# SM 36:0;O2

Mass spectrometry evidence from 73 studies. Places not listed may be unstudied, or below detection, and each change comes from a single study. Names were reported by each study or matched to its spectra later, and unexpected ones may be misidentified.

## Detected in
* blood plasma (Homo sapiens) [7 studies]
* blood serum (Homo sapiens) [6 studies]
* liver (Mus musculus) [6 studies]
* blood plasma (Mus musculus) [4 studies]
* cerebral cortex (Mus musculus) [3 studies]
* urine (Homo sapiens) [2 studies]
* brain (Mus musculus) [2 studies]
* ear skin (Mus musculus) [2 studies]
* blood serum (Mus musculus) [2 studies]
* basal ganglia (Mus musculus) [2 studies]
* cerebellum (Mus musculus) [2 studies]
* hippocampus (Mus musculus) [2 studies]
* hypothalamus (Mus musculus) [2 studies]
* medulla (Mus musculus) [2 studies]
* midbrain (Mus musculus) [2 studies]
* olfactory bulb (Mus musculus) [2 studies]
* pons (Mus musculus) [2 studies]
* thalamus (Mus musculus) [2 studies]
* heart (Mus musculus) [2 studies]
* blood serum (Rattus norvegicus) [2 studies]
* blood plasma (Rattus norvegicus) [2 studies]
* blood plasma (Bos taurus) [1 study]
* uterine flush (Bos taurus) [1 study]
* blood serum (Bos taurus) [1 study]
* duodenum (Canis lupus familiaris) [1 study]
* ileum (Canis lupus familiaris) [1 study]
* 17CM98 cells (Canis lupus familiaris) [1 study]
* Abram cells (Canis lupus familiaris) [1 study]
* Angus cells (Canis lupus familiaris) [1 study]
* CML6M cells (Canis lupus familiaris) [1 study]
* CMT27 cells (Canis lupus familiaris) [1 study]
* CTAC cells (Canis lupus familiaris) [1 study]
* Cindy-HSA cells (Canis lupus familiaris) [1 study]
* D17 cells (Canis lupus familiaris) [1 study]
* DH82 cells (Canis lupus familiaris) [1 study]
* Den-HSA cells (Canis lupus familiaris) [1 study]
* Gracie cells (Canis lupus familiaris) [1 study]
* HMPOS cells (Canis lupus familiaris) [1 study]
* Jones cells (Canis lupus familiaris) [1 study]
* Kinsey cells (Canis lupus familiaris) [1 study]
* McKinley cells (Canis lupus familiaris) [1 study]
* Nike cells (Canis lupus familiaris) [1 study]
* OS24 cells (Canis lupus familiaris) [1 study]
* OSA8 cells (Canis lupus familiaris) [1 study]
* PARKS cells (Canis lupus familiaris) [1 study]
* SB cells (Canis lupus familiaris) [1 study]
* Tyler1 cells (Canis lupus familiaris) [1 study]
* Yamane cells (Canis lupus familiaris) [1 study]
* skeletal muscle (Danio rerio) [1 study]
* tongue (Homo sapiens) [1 study]
* breast milk (Homo sapiens) [1 study]
* subcutaneous adipose tissue (Homo sapiens) [1 study]
* visceral adipose tissue (Homo sapiens) [1 study]
* jejunum lumen (Homo sapiens) [1 study]
* liver (Homo sapiens) [1 study]
* 22Rv1 cells (Homo sapiens) [1 study]
* induced pluripotent stem cells (Homo sapiens) [1 study]
* pluripotent stem cells (Homo sapiens) [1 study]
* definitive endoderm (Homo sapiens) [1 study]
* anterior foregut endoderm (Homo sapiens) [1 study]
* lung progenitor cells (Homo sapiens) [1 study]
* HCT116 cells (Homo sapiens) [1 study]
* stool (Homo sapiens) [1 study]
* superior frontal grey matter (Homo sapiens) [1 study]
* superior frontal white matter (Homo sapiens) [1 study]
* superior parietal grey matter (Homo sapiens) [1 study]
* superior parietal white matter (Homo sapiens) [1 study]
* aortic valve (Homo sapiens) [1 study]
* MIA PaCa-2 cells (Homo sapiens) [1 study]
* blood (Homo sapiens) [1 study]
* RCC4 cells (Homo sapiens) [1 study]
* juvenile whole animal (Metacarcinus magister) [1 study]
* adrenal gland (Mus musculus) [1 study]
* brown adipose tissue (Mus musculus) [1 study]
* eye (Mus musculus) [1 study]
* kidney (Mus musculus) [1 study]
* skeletal muscle (Mus musculus) [1 study]
* small intestine (Mus musculus) [1 study]
* testis (Mus musculus) [1 study]
* white adipose tissue (Mus musculus) [1 study]
* proximal small intestine (Mus musculus) [1 study]
* distal small intestine (Mus musculus) [1 study]
* gastric antrum (Mus musculus) [1 study]
* gastric corpus (Mus musculus) [1 study]
* cecum (Mus musculus) [1 study]
* cecum (Mus musculus with Bacteroides thetaiotaomicron) [1 study]
* retina (Mus musculus) [1 study]
* lung airways (Mus musculus) [1 study]
* blood serum (Mus musculus with Toxoplasma gondii) [1 study]
* lung (Mus musculus) [1 study]
* liver tumor (Mus musculus) [1 study]
* CD8+ T cells (Mus musculus) [1 study]
* mPDAC1 cells (Mus musculus) [1 study]
* pancreatic cancer cells (Mus musculus) [1 study]
* feces (Mus musculus) [1 study]
* bone marrow-derived macrophages (Mus musculus) [1 study]
* cultured cells (Mycoplasma mycoides) [1 study]
* blood serum (Oncorhynchus mykiss) [1 study]
* hippocampus (Rattus norvegicus) [1 study]
* gastrocnemius muscle (Rattus norvegicus) [1 study]
* heart (Rattus norvegicus) [1 study]
* kidney (Rattus norvegicus) [1 study]
* lung (Rattus norvegicus) [1 study]
* liver (Rattus norvegicus) [1 study]
* cultured cells (Trypanosoma brucei brucei) [1 study]

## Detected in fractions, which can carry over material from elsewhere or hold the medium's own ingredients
* blood plasma, HDL (Homo sapiens) [1 study]
* gastric antrum, isolated glands (Mus musculus) [1 study]
* gastric corpus, isolated glands (Mus musculus) [1 study]
* endothelial cells, extracellular vesicles (Mus musculus) [1 study]
* skeletal muscle, mitochondria (Mus musculus) [1 study]

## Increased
* calcific vs mildly diseased section, in tricuspid aortic valve tissue from female patients with fibro-calcific aortic valve disease: 1.7× (n=6)
* high-fat diet vs low-fat control diet, before meal, in blood plasma of rats fed a high-fat diet vs blood plasma of rats fed a low-fat control diet: 2.1× (n=10)
* myriocin vs no myriocin, both on trans unsaturated fat high-fat diet, in blood plasma of Ldlr-/- mice fed a high-fat diet: 2.6× (n=10)
* high fat diet vs control diet, in Chchd10 S55L mutant mice, in serum of 250-day-old female mice: 1.6× (n=6)
* 3 months after delivery vs at delivery, in breast milk of lactating women: 2.6× (n=44)
* phosphoethanolamine (1 day) vs control medium, in activated OT-I CD8+ T cells from mice expanded in culture: 2.6× (n=5)
* phosphoethanolamine (3 days) vs control medium, in activated OT-I CD8+ T cells from mice expanded in culture: 5.8× (n=5)
* phosphoethanolamine (5 days) vs control medium, in activated OT-I CD8+ T cells from mice expanded in culture: 6.3× (n=5)
* outer layer of 3D spheroid vs 2D monolayer, in human HCT 116 colon carcinoma cells: 30× (n=4)
* stearate vs ethanol vehicle, in spent culture medium of human Huh7 cells grown in delipidated medium: 4.3× (n=3)
* LPS (24 h) vs vehicle, in liver of pregnant mice at gestational day 17: 1.6× (n=7)

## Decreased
* MMV688279 (0.5 µM, 5 h) vs DMSO, in cultured bloodstream-form Trypanosoma brucei brucei strain 427 cells: 2.3× (n=4)
* MMV688776 (0.5 µM, 5 h) vs DMSO, in cultured bloodstream-form Trypanosoma brucei brucei strain 427 cells: 1.9× (n=3)
* MMV688796 (0.5 µM, 5 h) vs DMSO, in cultured bloodstream-form Trypanosoma brucei brucei strain 427 cells: 3.3× (n=3)
* MMV688797 (0.5 µM, 5 h) vs DMSO, in cultured bloodstream-form Trypanosoma brucei brucei strain 427 cells: 2.7× (n=4)
* MMV688958 (0.5 µM, 5 h) vs DMSO, in cultured bloodstream-form Trypanosoma brucei brucei strain 427 cells: 2.6× (n=4)
* specific-pathogen-free microbiota vs germ-free, in feces of adult C57BL/6 mice: 3.5× (n=6)
* PFOA vs vehicle, in liver of female humanized PPARa mice: 2.4× (n=6)
* PFOA vs vehicle, in liver of male humanized PPARa mice: 1.9× (n=5)
* alpha-eleostearic acid (50 uM, 24 h) vs vehicle, in RPMI, in mouse pancreatic ductal adenocarcinoma mPDAC1 cells cultured in RPMI: 1.9× (n=3)
* lipid-depleted vs lipid-replete serum, in TIFM + arginine, in KrasG12D; Trp53-null mouse pancreatic ductal adenocarcinoma cells (mPDAC1) cultured in TIFM supplemented with 1.149 mM arginine: 1.8× (n=3)